# SQSTM1 Sequestosome 1, Sus scrofa

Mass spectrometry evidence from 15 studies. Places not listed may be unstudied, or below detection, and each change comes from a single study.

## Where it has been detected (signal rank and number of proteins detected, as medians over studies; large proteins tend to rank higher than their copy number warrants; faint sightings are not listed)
- oocytes — rank 540 of 1700 (1 study)
- anterior pituitary cells — rank 1200 of 6400 (1 study)
- endometrium — rank 1700 of 5100 (1 study)
- pituitary gland — rank 2200 of 6400 (1 study)
- distal colon — rank 1600 of 3200 (1 study)
- skeletal muscle — rank 1700 of 3000 (1 study)
- granulosa cells — rank 2100 of 4300 (1 study)
- left ventricle — rank 2400 of 5000 (1 study)
- longissimus dorsi muscle — rank 2500 of 5100 (1 study)
- right ventricle — rank 2500 of 5000 (1 study)
- right atrium — rank 2600 of 5200 (1 study)
- left atrium — rank 2700 of 5200 (1 study)
- pancreatic ductal organoids — rank 3500 of 8300 (1 study)
- liver — rank 3000 of 5600 (1 study)
- pancreas — rank 3200 of 6500 (2 studies, 2500 to 3900)
- lung — rank 3200 of 6100 (1 study)
- cerebral cortex — rank 3000 of 4600 (1 study)
- caudate nucleus — rank 3500 of 5100 (1 study)

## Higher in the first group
- longissimus dorsi muscle of small-body Lijiang pigs; 6 months vs 0 months old, small-body Lijiang pigs: 3.6x (n=3)